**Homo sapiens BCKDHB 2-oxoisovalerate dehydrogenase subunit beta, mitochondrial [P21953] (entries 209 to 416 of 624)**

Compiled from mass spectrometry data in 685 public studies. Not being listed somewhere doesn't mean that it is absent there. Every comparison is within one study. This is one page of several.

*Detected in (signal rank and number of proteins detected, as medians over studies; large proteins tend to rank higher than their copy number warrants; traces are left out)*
* N/TERT-1 keratinocytes; rank 2900 of 6900 (1 study)
* Jurkat cells; rank 2800 of 6500 (10 studies, middle half 2300 to 3500)
* H441 cells; rank 3100 of 7700 (2 studies, 2900 to 3300)
* NCI-H2030 cells; rank 2800 of 6200 (1 study)
* double-positive cells; rank 2700 of 5800 (1 study)
* cartilage chondrocytes; rank 2000 of 3100 (1 study)
* parietal cortex; rank 2200 of 3700 (1 study)
* Kasumi-1 cells; rank 2400 of 4500 (3 studies, 1900 to 2900)
* induced neurons; rank 2900 of 6900 (4 studies, 1700 to 6700)
* colon organoids; rank 3100 of 7500 (1 study)
* HEK293 cells; rank 3000 of 7100 (28 studies, middle half 2400 to 3900)
* MDA-MB-468 cells; rank 2700 of 5600 (5 studies, 1900 to 2800)
* cerebral organoids; rank 2800 of 6100 (7 studies, 1400 to 4200)
* SK-N-SH cells (Homo sapiens with Japanese encephalitis virus); rank 2000 of 3200 (1 study)
* iPSC-derived retinal pigment epithelium; rank 3100 of 7600 (1 study)
* lentoid bodies; rank 3300 of 8700 (1 study)
* iPSC-derived endothelial cells; rank 2900 of 6700 (1 study)
* HepG2 cells; rank 3000 of 6700 (15 studies, middle half 2500 to 3500)
* MOLM-13 cells; rank 3100 of 7600 (2 studies, 3100 to 3200)
* CD34+ hematopoietic stem/progenitor cells; rank 3000 of 7000 (1 study)
* exocrine pancreas; rank 2800 of 5800 (2 studies, 1700 to 3800)
* MDA-MB-231 cells; rank 3200 of 7700 (5 studies, 2700 to 4300)
* hepatic stellate cells; rank 2900 of 6400 (1 study)
* NLF cells; rank 2200 of 3600 (1 study)
* occipital artery; rank 2400 of 4200 (1 study)
* CHLA-266 cells; rank 1900 of 2700 (1 study)
* ovarian carcinoma; rank 2400 of 4400 (1 study)
* articular chondrocytes; rank 3100 of 7200 (1 study)
* internal thoracic artery endothelial cells; rank 2000 of 3000 (1 study)
* HEK293T cells; rank 3000 of 6700 (24 studies, middle half 2200 to 3600)
* K562 cells; rank 3200 of 7500 (10 studies, middle half 2400 to 4000)
* induced pluripotent stem cells; rank 3200 of 7800 (13 studies, middle half 2500 to 4100)
* patient-derived glioblastoma cells; rank 2400 of 4100 (1 study)
* GP2d cells; rank 2900 of 6200 (1 study)
* prostate cancer organoids; rank 3100 of 7100 (1 study)
* PC-3 cells; rank 3400 of 8300 (2 studies, 2300 to 4400)
* neuroepithelial stem cells; rank 2100 of 3200 (1 study)
* A2780 cells; rank 3200 of 7300 (3 studies, 2900 to 3800)
* SK-BR-3 cells; rank 2800 of 5600 (1 study)
* Flp-In 293 cells; rank 3300 of 7700 (1 study)
* Calu-3 cells (Homo sapiens with Severe acute respiratory syndrome coronavirus 2); rank 3200 of 7500 (2 studies, 3200 to 3300)
* monocyte-derived mature dendritic cells (Homo sapiens with Human alphaherpesvirus 1); rank 2300 of 3900 (1 study)
* MCF10A cells; rank 3100 of 6800 (4 studies, 2200 to 4700)
* thyroid gland; rank 2400 of 4000 (1 study)
* SU.86.86 cells; rank 3400 of 7900 (1 study)
* mature monocyte-derived dendritic cells; rank 2300 of 3800 (1 study)
* OVCAR-8 cells; rank 3000 of 6300 (2 studies, 2600 to 3400)
* iPSC-derived myoblasts; rank 2900 of 5700 (1 study)
* OVSAHO cells; rank 2700 of 5000 (1 study)
* HK-2 cells; rank 2600 of 4600 (2 studies)
* TT cells; rank 3400 of 8100 (1 study)
* pancreatic neuroendocrine neoplasm; rank 3200 of 7000 (1 study)
* iPSC-derived midbrain progenitor cells; rank 3100 of 6700 (1 study)
* fibroblasts; rank 3300 of 7300 (3 studies, 880 to 3800)
* JJN-3 cells; rank 3500 of 8400 (1 study)
* U937 cells; rank 3100 of 6400 (3 studies, 2400 to 3100)
* skin tumor; rank 3100 of 6500 (1 study)
* cultured breast cell line; rank 3200 of 6900 (1 study)
* SW1463 cells; rank 3600 of 8600 (1 study)
* QBI-293 cells; rank 3200 of 7000 (1 study)
* diffuse intrinsic pontine glioma cells; rank 2500 of 4100 (1 study)
* BT-20 cells; rank 3500 of 8100 (1 study)
* neurons; rank 3000 of 5800 (1 study)
* Panc 10.05 cells; rank 2900 of 5500 (1 study)
* microglia; rank 3300 of 7200 (1 study)
* cervical squamous cell carcinoma cells; rank 3100 of 6300 (1 study)
* MCF7 cells; rank 3500 of 7800 (10 studies, middle half 2600 to 4800)
* KM12L4a cells; rank 3000 of 5600 (1 study)
* HPAF-II cells; rank 2800 of 4900 (1 study)
* GAMG cells; rank 3300 of 7000 (2 studies, 2400 to 4200)
* colon; rank 3000 of 5800 (2 studies, 2900 to 3200)
* Calu-3 cells; rank 3400 of 7400 (2 studies, 2800 to 4000)
* synovial membrane; rank 3300 of 7000 (1 study)
* mesenchymal stem cells; rank 3100 of 6300 (3 studies, 1800 to 4400)
* Ewing sarcoma xenograft tumors (Homo sapiens with Mus musculus); rank 3000 of 5600 (1 study)
* THP-1 cells; rank 3100 of 6000 (9 studies, middle half 2100 to 3500)
* A673 cells; rank 3200 of 6300 (1 study)
* embryonic stem cells; rank 3400 of 7200 (5 studies, 2000 to 4500)
* H9 embryonic stem cells; rank 2700 of 4600 (1 study)
* pericytes; rank 3200 of 6500 (1 study)
* bronchoalveolar lavage fluid; rank 2700 of 4600 (1 study)
* lung; rank 2900 of 5300 (6 studies, 1800 to 3500)
* ovarian clear cell carcinoma cells; rank 3100 of 6100 (1 study)
* pancreatic stroma; rank 2900 of 5300 (1 study)
* DAOY cells; rank 3100 of 5900 (2 studies, 2800 to 3400)
* T cells; rank 2600 of 4000 (3 studies, 1900 to 2700)
* SEM cells; rank 3700 of 8100 (1 study)
* LS1034 cells; rank 3600 of 7900 (1 study)
* monocyte-derived mature dendritic cells; rank 2500 of 3900 (1 study)
* DKFZ-BT40 cells; rank 3100 of 5600 (1 study)
* THP-1 cells (Homo sapiens with Semliki Forest virus); rank 2900 of 4900 (1 study)
* myotubes; rank 2800 of 4800 (1 study)
* SK-MEL-239 cells; rank 2800 of 4700 (1 study)
* peripheral blood mononuclear cells; rank 3300 of 6300 (3 studies, 1300 to 4300)
* OECM-1 cells; rank 3400 of 6700 (1 study)
* SW480 cells; rank 3700 of 7900 (5 studies, 1600 to 4500)
* HUVEC-CS cells; rank 3200 of 5900 (1 study)
* DKFZ-BT66 cells; rank 3100 of 5700 (1 study)
* RD cells; rank 3600 of 7700 (2 studies, 2900 to 4400)
* high-grade glioma; rank 2800 of 4600 (1 study)
* dermal fibroblasts; rank 3200 of 5900 (3 studies, 3100 to 3400)
* THP-1 macrophages; rank 3100 of 5500 (2 studies, 2800 to 3400)
* KM12C cells; rank 3400 of 6800 (1 study)
* U2OS cells; rank 3700 of 8000 (3 studies, 3600 to 6800)
* mature monocyte-derived dendritic cells (Homo sapiens with human herpesvirus 2); rank 2600 of 3800 (1 study)
* HL-60 cells; rank 3100 of 5400 (3 studies, 830 to 3500)
* colorectal cancer organoids; rank 3300 of 6300 (2 studies, 2700 to 4000)
* cultured cancer cells; rank 3800 of 8300 (1 study)
* PL-21 cells; rank 3200 of 5700 (1 study)
* MCF7 and T47D cells; rank 3600 of 7400 (1 study)
* SNU-C5 cells (Homo sapiens with Escherichia coli); rank 4000 of 9100 (1 study)
* Caco-2 cells; rank 3000 of 4900 (6 studies, 1400 to 4500)
* OCI-AML2 cells; rank 3100 of 5200 (2 studies, 2400 to 3800)
* astrocytes; rank 2900 of 4800 (2 studies, 2700 to 3100)
* ME-1 cells; rank 3200 of 5800 (1 study)
* hippocampal graft (Homo sapiens with Mus musculus); rank 3700 of 7600 (1 study)
* HEK293 Flp-In cells; rank 3900 of 8400 (1 study)
* mature monocyte-derived dendritic cells (Homo sapiens with human herpesvirus 1); rank 2600 of 3800 (1 study)
* iPSC-derived astrocytes (Homo sapiens with JC polyomavirus); rank 3700 of 7600 (1 study)
* melanoma; rank 3700 of 7400 (2 studies, 3000 to 4400)
* monocyte-derived mature dendritic cells (Homo sapiens with Human alphaherpesvirus 2); rank 2700 of 3900 (1 study)
* SUM159PT cells; rank 3500 of 6400 (3 studies, 2500 to 3500)
* kidney organoids; rank 2800 of 4200 (1 study)
* pleura; rank 3200 of 5500 (1 study)
* KG-1a cells; rank 3400 of 6000 (1 study)
* SNU-C5 cells; rank 3900 of 8000 (1 study)
* NCI-H929 cells; rank 4000 of 8500 (1 study)
* 22Rv1 cells; rank 3100 of 5100 (2 studies, 2800 to 3500)
* VCaP cells; rank 3500 of 6300 (2 studies, 3400 to 3500)
* mesangial cells; rank 3600 of 6800 (1 study)
* SKM-1 cells; rank 3400 of 6000 (1 study)
* prefrontal cortex; rank 4100 of 8500 (1 study)
* H460 cells; rank 3600 of 6500 (1 study)
* fibroblasts (Homo sapiens with Murine respirovirus); rank 3800 of 7300 (1 study)
* SK-OV-3 cells; rank 3100 of 4900 (1 study)
* fibroblasts (Homo sapiens with human cytomegalovirus); rank 3600 of 6600 (1 study)
* MEG-01 cells; rank 3800 of 7300 (2 studies, 3300 to 4300)
* HFFF-TERT fibroblasts; rank 3700 of 6900 (2 studies, 3000 to 4300)
* Huh7 cells (Homo sapiens with Severe acute respiratory syndrome coronavirus 2); rank 3900 of 7600 (1 study)
* T-ALL cells; rank 3100 of 4800 (2 studies, 1100 to 5000)
* MRC-5 cells; rank 3400 of 5900 (1 study)
* foreskin fibroblasts; rank 4200 of 9000 (1 study)
* OVCAR-3 cells; rank 4200 of 8700 (2 studies, 3300 to 5100)
* SW620 cells; rank 3800 of 7200 (2 studies, 3700 to 3900)
* HAP1 cells; rank 3800 of 7100 (6 studies, 3200 to 4500)
* brain organoids (Homo sapiens with Oropouche virus); rank 3300 of 5200 (1 study)
* MDA-MB-231-LM2 cells; rank 3400 of 5600 (1 study)
* RKO cells; rank 3800 of 7300 (3 studies, 3300 to 4800)
* Huh7 cells; rank 3900 of 7500 (6 studies, 1300 to 5800)
* hTERT RPE-1 cells; rank 4000 of 7800 (2 studies, 3900 to 4100)
* T2 cells; rank 3100 of 4700 (1 study)
* U1 cells (Homo sapiens with Human immunodeficiency virus 1); rank 3600 of 6400 (1 study)
* OCI-AML3 cells; rank 3200 of 5100 (2 studies, 2600 to 3900)
* HEL92.1.7 cells; rank 3500 of 5800 (1 study)
* placenta barrier model; rank 3800 of 7000 (1 study)
* ARPE-19 cells; rank 3700 of 6600 (2 studies, 2900 to 4600)
* AsPC-1 cells; rank 3400 of 5300 (2 studies, 2300 to 4400)
* MRC-5 cells (Homo sapiens with Simian adenovirus Y25 with Severe acute respiratory syndrome coronavirus 2); rank 3500 of 5900 (1 study)
* BT40 cells; rank 3100 of 4600 (1 study)
* EOL-1 cells; rank 3500 of 5900 (1 study)
* entorhinal cortex; rank 3200 of 4800 (1 study)
* HFFF-TERT fibroblasts (Homo sapiens with Vaccinia virus); rank 3900 of 6900 (2 studies, 3300 to 4500)
* U-87 MG cells; rank 4100 of 7900 (2 studies, 3300 to 4900)
* astrocytes (Homo sapiens with Human immunodeficiency virus 1 with Severe acute respiratory syndrome coronavirus 2); rank 3500 of 5600 (1 study)
* colon cancer cells; rank 3600 of 6100 (1 study)
* telencephalic organoids; rank 3600 of 5900 (1 study)
* 293T cells (Homo sapiens with Severe acute respiratory syndrome coronavirus 2); rank 4100 of 7600 (1 study)
* 293T cells; rank 4100 of 7600 (1 study)
* NCI-H1568 cells; rank 4000 of 7200 (1 study)
* HaCaT cells (Homo sapiens with Human alphaherpesvirus 1); rank 3800 of 6600 (1 study)
* CA1 region of hippocampus; rank 3400 of 5300 (1 study)
* astrocytes (Homo sapiens with Severe acute respiratory syndrome coronavirus 2); rank 3500 of 5600 (1 study)
* lung microvascular endothelial cells; rank 3200 of 4600 (1 study)
* pericytes (Homo sapiens with Human immunodeficiency virus 1 with Severe acute respiratory syndrome coronavirus 2); rank 3800 of 6500 (1 study)
* UT-7 cells; rank 3600 of 5900 (1 study)
* JeKo-1 cells; rank 3500 of 5500 (1 study)
* midbrain organoids; rank 3800 of 6300 (1 study)
* PLB-985 cells; rank 3700 of 5900 (1 study)
* testis; rank 3600 of 5700 (1 study)
* PANC-1 cells; rank 4100 of 7200 (4 studies, 2700 to 4600)
* A549 cells (Homo sapiens with Influenza B virus); rank 3500 of 5300 (1 study)
* luminal progenitor cells; rank 3700 of 5800 (1 study)
* A431 cells; rank 4300 of 8000 (2 studies, 4200 to 4300)
* KM12SM cells; rank 3900 of 6700 (1 study)
* A549 cells; rank 4100 of 7500 (10 studies, middle half 3200 to 4500)
* monocyte-derived macrophages; rank 3700 of 5800 (4 studies, 2300 to 3900)
* ML-2 cells; rank 3700 of 5800 (1 study)
* pericytes (Homo sapiens with Severe acute respiratory syndrome coronavirus 2); rank 3900 of 6500 (1 study)
* liver sinusoidal endothelial cells; rank 4000 of 6800 (1 study)
* Caco-2 cells (Homo sapiens with Severe acute respiratory syndrome coronavirus 2); rank 3500 of 5200 (3 studies, 2000 to 3500)
* Mono-Mac-6 cells; rank 3700 of 6000 (1 study)
* Ewing sarcoma cells; rank 4100 of 7300 (1 study)
* MM6 cells; rank 3700 of 5900 (1 study)
* endothelial colony forming cells; rank 4400 of 8300 (1 study)
* kidney tubular epithelial cells; rank 4700 of 9200 (1 study)
* HT-1080 cells; rank 4400 of 8200 (3 studies, 3500 to 4500)
* A549 cells (Homo sapiens with Simian adenovirus Y25 with Severe acute respiratory syndrome coronavirus 2); rank 3900 of 6400 (1 study)
* A375 cells; rank 4400 of 8000 (4 studies, 2500 to 6200)
* HFFF-TERT fibroblasts (Homo sapiens with human cytomegalovirus); rank 3700 of 5800 (1 study)
* KG-1 cells; rank 3800 of 6000 (1 study)
* HFFF-TERT fibroblasts (Homo sapiens with Human betaherpesvirus 5); rank 4100 of 7000 (2 studies, 3300 to 4900)
* SK-N-BE(2) cells; rank 3700 of 5600 (1 study)
* RS4;11 cells; rank 3800 of 5800 (1 study)
* HUVEC; rank 4000 of 6500 (3 studies, 3100 to 5500)
* RCC4 cells; rank 4000 of 6300 (1 study)
* SD-1 cells; rank 3800 of 5700 (1 study)
* hESC-derived organoids; rank 4200 of 7200 (1 study)
* MD55A3 cells; rank 4400 of 7700 (1 study)